**Plexin-A4 (PLXNA4), Sus scrofa**

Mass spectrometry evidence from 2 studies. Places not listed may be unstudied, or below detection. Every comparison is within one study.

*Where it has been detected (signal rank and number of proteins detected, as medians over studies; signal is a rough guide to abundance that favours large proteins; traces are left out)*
* ileal contents: no. 99 of 270 (1 study)
* cerebral cortex: no. 870 of 4600 (1 study)
* caudate nucleus: no. 1100 of 5100 (1 study)